== SAOUHSC_02733, Membrane protein, putative in Staphylococcus aureus [Q2FVH8] ==

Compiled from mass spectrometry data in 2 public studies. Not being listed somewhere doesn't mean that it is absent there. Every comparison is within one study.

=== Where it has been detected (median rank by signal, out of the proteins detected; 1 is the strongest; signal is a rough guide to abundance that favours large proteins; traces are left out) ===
• cultured cells — no. 1000 of 1500 (1 study)

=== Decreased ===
• monensin-resistant mutant 1 vs susceptible parent strain — Staphylococcus aureus USA300 JE2 strains grown in Mueller-Hinton broth — 1.3× (n=2)
• monensin-resistant mutant 2 vs susceptible parent strain — Staphylococcus aureus USA300 JE2 strains grown in Mueller-Hinton broth — 1.6× (n=2)